**lepA Elongation factor 4 in Francisella tularensis**

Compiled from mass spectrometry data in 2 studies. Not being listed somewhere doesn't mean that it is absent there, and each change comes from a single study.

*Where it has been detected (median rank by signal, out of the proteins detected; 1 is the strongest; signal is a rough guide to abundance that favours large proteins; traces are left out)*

cultured cells	rank 350 of 1300 (1 study)

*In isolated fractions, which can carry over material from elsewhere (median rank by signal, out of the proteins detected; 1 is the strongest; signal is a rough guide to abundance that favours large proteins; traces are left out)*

cultured cells, membranes	rank 270 of 1100 (1 study)

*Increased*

membrane-enriched fraction of Francisella tularensis subsp. novicida U112 cultures | lpxL null mutant vs wild type, both at 21 °C | 1.7-fold (n=3)